== Mus musculus Synaptogyrin-2 (Syngr2) [O55101] ==

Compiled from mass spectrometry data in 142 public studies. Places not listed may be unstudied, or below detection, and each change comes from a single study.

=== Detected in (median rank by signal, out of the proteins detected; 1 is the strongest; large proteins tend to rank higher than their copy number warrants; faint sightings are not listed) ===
splenic red pulp macrophages — rank 220 of 6400 (1 study)
liver-recruited macrophages — rank 190 of 4600 (1 study)
peritoneal macrophages — rank 470 of 6800 (1 study)
cultured microglia — rank 610 of 7000 (1 study)
alveolar macrophages — rank 620 of 4000 (1 study)
spinal cord macrophages — rank 940 of 8400 (1 study)
pancreatic cancer cells — rank 970 of 7100 (1 study)
cardiomyocytes — rank 980 of 5500 (1 study)
pancreas — rank 1100 of 7000 (3 studies, 240 to 2600)
microglia — rank 1200 of 7000 (5 studies, 800 to 4300)
prostate — rank 800 of 3100 (2 studies, 620 to 970)
activated B cells — rank 1300 of 7800 (2 studies, 960 to 1600)
subcutaneous white adipose tissue — rank 1300 of 6900 (2 studies, 1100 to 1500)
colon — rank 1500 of 8800 (3 studies, 760 to 1900)
spinal cord stem cell cultures — rank 1500 of 7700 (1 study)
CD4+ T cells — rank 1500 of 7200 (4 studies, 1200 to 4900)
Neuro-2a cells — rank 1300 of 4400 (2 studies, 1200 to 1300)
bone marrow-derived dendritic cells — rank 1100 of 3200 (1 study)
bone marrow-derived macrophages — rank 1600 of 6300 (3 studies, 820 to 2300)
quadriceps muscle — rank 960 of 1800 (1 study)
lung — rank 1900 of 6600 (7 studies, 820 to 3300)
paw skin — rank 2000 of 6900 (2 studies)
skeletal muscle fibers — rank 1100 of 1800 (1 study)
kidney tubules — rank 2100 of 6600 (1 study)
gastrocnemius muscle — rank 1600 of 3800 (2 studies, 1400 to 1700)
hepatocytes — rank 2200 of 7700 (2 studies, 1500 to 3000)
C2C12 myotubes — rank 1900 of 5300 (2 studies, 410 to 3400)
Hepa 1-6 cells — rank 2000 of 6100 (2 studies, 490 to 3600)
thoracic aorta — rank 2400 of 7900 (1 study)
kidney — rank 2100 of 6300 (6 studies, 1100 to 3600)
jejunum — rank 2400 of 7600 (2 studies, 630 to 4100)
IMG microglial cells — rank 2400 of 7700 (2 studies, 2400 to 2500)
CD8+ T cells — rank 2300 of 6800 (4 studies, 1300 to 2700)
skeletal muscle — rank 1600 of 3300 (7 studies, 720 to 2100)
LM3 cells — rank 2200 of 5800 (1 study)
intestinal organoids — rank 2100 of 5300 (2 studies, 1700 to 2600)
distal colon — rank 2500 of 6000 (1 study)
activated CD4+ T cells — rank 2200 of 4600 (2 studies, 1800 to 2600)
osteoclasts — rank 2000 of 3500 (1 study)
immortalized macrophages — rank 2400 of 4900 (1 study)
sciatic nerve — rank 2800 of 7000 (3 studies, 1800 to 3100)
induced regulatory T cells — rank 2100 of 3800 (1 study)
gastric epithelial cells — rank 2300 of 4400 (1 study)
brown adipose tissue — rank 2700 of 6000 (2 studies, 2100 to 3300)
kidney glomerulus — rank 3300 of 8800 (1 study)
spleen — rank 3200 of 8100 (5 studies, 500 to 4500)
Th2 cells — rank 3000 of 7200 (1 study)
ileum — rank 2800 of 6100 (1 study)
proximal colon — rank 2900 of 5900 (1 study)
BV-2 cells — rank 3200 of 7100 (2 studies, 2200 to 4100)
cytotoxic T cells — rank 3100 of 6800 (3 studies, 3000 to 3700)
liver — rank 3100 of 6400 (17 studies, middle half 2700 to 4000)
neuroblastoma tumor — rank 3500 of 8200 (2 studies, 2700 to 4300)
embryonic fibroblasts — rank 3200 of 6900 (8 studies, middle half 3000 to 3700)
B cells — rank 3100 of 6000 (1 study)
brain endothelial cells — rank 3200 of 6400 (2 studies, 2900 to 3500)
heart — rank 2800 of 4800 (7 studies, 1200 to 4000)
calvaria — rank 2700 of 4600 (1 study)
lung tumor — rank 3100 of 5500 (1 study)
lung neutrophils — rank 2800 of 4200 (1 study)
forearm bone — rank 3400 of 6400 (1 study)
NIH-3T3 cells — rank 3700 of 6800 (1 study)
T cells — rank 3900 of 7400 (1 study)
preosteoclasts — rank 3500 of 5600 (1 study)
pelvis — rank 3700 of 6100 (1 study)
pancreatic epithelial cells — rank 3500 of 5400 (1 study)
embryonic stem cells — rank 3400 of 5000 (3 studies, 2700 to 4600)
femur — rank 4400 of 6200 (1 study)
N9 microglia — rank 4400 of 6300 (1 study)
fibroblasts — rank 5100 of 7900 (1 study)
brain — rank 4900 of 7200 (2 studies, 4800 to 5100)

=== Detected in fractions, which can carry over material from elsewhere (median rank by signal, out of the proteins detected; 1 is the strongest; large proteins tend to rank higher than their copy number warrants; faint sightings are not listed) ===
testis, extracellular vesicles — rank 33 of 500 (1 study)
E0771 LM2 cells, plasma membrane — rank 330 of 3300 (1 study)
splenic dendritic cells, intracellular compartment — rank 310 of 1500 (1 study)
lung, extracellular vesicles — rank 430 of 2600 (1 study)
bone marrow, membranes — rank 930 of 8500 (1 study)
splenic dendritic cells, plasma membrane — rank 380 of 1400 (1 study)

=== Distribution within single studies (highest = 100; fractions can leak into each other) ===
cultured microglia 100, microglia 68, BV-2 cells 13
paw skin 100, sciatic nerve 27, dorsal spinal cord 20, dorsal root ganglion 17
fractions of 4T1 cells: 2800 g pellet 100, blebbisomes 61, motile vesicles 61, large extracellular vesicles 60, down to small extracellular vesicles 7

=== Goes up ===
LPS + IL-4 stimulation vs naive, in primary B cells from mouse lymph nodes, activated in culture: 4.2-fold (n=3)
activated vs naive, in primary B cells from mouse lymph nodes: 9.7-fold (n=3)
LPS and IL-4 (24 h) vs naive, in CD19+ B cells sorted from lymph nodes of adult C57BL/6 mice: 3.2-fold (n=3)
anti-CD40 (40 h) vs naive, in B cells purified from lymph nodes of adult C57BL/6 mice: 3.8-fold (n=3)
anti-CD40 + IL-4 (40 h) vs naive, in B cells purified from lymph nodes of adult C57BL/6 mice: 8.3-fold (n=3)
anti-IgM + anti-CD40 (40 h) vs naive, in B cells purified from lymph nodes of adult C57BL/6 mice: 3.4-fold (n=3)
anti-IgM + anti-CD40 + IL-4 (40 h) vs naive, in B cells purified from lymph nodes of adult C57BL/6 mice: 4.6-fold (n=3)
anti-IgM + IL-4 (40 h) vs naive, in B cells purified from lymph nodes of adult C57BL/6 mice: 5-fold (n=3)
CD3/CD28 activation for 24 h vs non-stimulated, empty vector, in primary CD4+ T cells from mice transduced with an empty vector: 2-fold (n=4)
CD3/CD28 activation for 48 h vs non-stimulated, empty vector, in primary CD4+ T cells from mice transduced with an empty vector: 1.9-fold (n=4)
CYLD-deficient vs wild-type, day 3 of reprogramming, in mouse embryonic fibroblasts and early iPSC colonies during reprogramming with Yamanaka factors: 2.9-fold (n=3)
day 3 vs day 0 of reprogramming, CYLD-deficient, in mouse embryonic fibroblasts and early iPSC colonies during reprogramming with Yamanaka factors: 5.2-fold (n=3)
heat stress vs control, in mouse RAW264.7 macrophage cells: 1.5-fold (n=3)
IFN-γ activation vs resting, in phagosomes isolated from RAW264.7 mouse macrophages: 2.1-fold (n=3)
imiquimod with vehicle gel vs vehicle gel only, in back skin of adult mice: 2.1-fold (n=6)
4 weeks vs 1 week of age, in spleen of C57BL/6J mice: 1.8-fold (n=10)
HDAC1 knockout vs wild type, under classical Th2 polarisation, in in vitro polarised CD4+ T cells from spleen and lymph nodes of mice: 1.9-fold (n=4)
HDAC1 knockout vs wild type, under pathogenic Th2 polarisation, in in vitro polarised CD4+ T cells from spleen and lymph nodes of mice: 1.9-fold (n=3)

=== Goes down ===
TLR9 ligand added vs none, in wild-type B cells stimulated with anti-IgM and anti-CD40, in splenic CD23+ B cells from mice, purified and stimulated in vitro: 1.6-fold (n=4)
TLR9 ligand added vs none, in Rock1 knockout B cells stimulated with anti-IgM and anti-CD40, in splenic CD23+ B cells from mice, purified and stimulated in vitro: 1.7-fold (n=4)
AAV wild-type Rbm20 vs PBS, in wild-type mice, in hearts of mice: 1.4-fold (n=4)
Lrrc58 siRNA A vs scramble siRNA, in primary hepatocytes isolated from mouse liver, cultured: 1.3-fold (n=5)
14-week-old vs 4-week-old females, in sciatic nerve of C57BL/6J mice: 1.6-fold (n=3)
zileuton vs vehicle gel, both with imiquimod, in back skin of adult mice: 2.4-fold (n=6)
cligosiban vs vehicle gel, both with imiquimod, in back skin of adult mice: 1.7-fold (n=6)
cold (5 °C) vs thermoneutral (30 °C), 3 weeks, in subcutaneous white adipose tissue of male C57BL/6J mice: 1.7-fold (n=5)
corneal abrasion (18 h) vs basal, in Pax6+/+ mice, in tears of adult female mice: 1.6-fold (n=5)

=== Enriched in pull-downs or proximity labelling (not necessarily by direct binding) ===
LysoTag (L+) lysosome IP vs control (L-) IP, in lysosome immunoprecipitates from liver of adult mice: 77-fold (n=3)

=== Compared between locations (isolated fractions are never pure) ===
MoVes vs small EVs, in extracellular vesicles from mouse 4T1 breast cancer cells: 10-fold higher (n=3)
brain capillary fraction vs whole brain lysate, in Mus musculus: quantified only in brain capillaries (n=4)
cTECs vs mTECs, in Mus musculus: 1.9-fold lower (n=3)
Lgr5-high cells vs Lgr5-low cells, in Mus musculus: 1.9-fold higher (n=12)